Title: Bacteroides thetaiotaomicron BT_2166 (Two-component system sensor histidine kinase)

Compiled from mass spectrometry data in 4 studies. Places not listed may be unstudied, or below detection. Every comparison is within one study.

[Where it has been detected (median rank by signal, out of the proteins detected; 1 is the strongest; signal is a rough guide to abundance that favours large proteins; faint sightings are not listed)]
* cultured cells — rank 920 of 2000 (3 studies, 750 to 1000)
* cultured cells (Bacteroides thetaiotaomicron with Agathobacter rectalis) — rank 1100 of 2000 (1 study)

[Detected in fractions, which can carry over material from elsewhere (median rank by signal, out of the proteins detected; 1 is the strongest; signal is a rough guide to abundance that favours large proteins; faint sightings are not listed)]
* cultured cells, membranes — rank 240 of 3200 (1 study)

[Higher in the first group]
* BT1221 (G6PDH) deletion vs wild type [whole cells of Bacteroides thetaiotaomicron VPI-5482]: 1.7x (n=6)
* rokA (glucokinase) deletion vs wild type [whole cells of Bacteroides thetaiotaomicron VPI-5482]: 1.8x (n=5)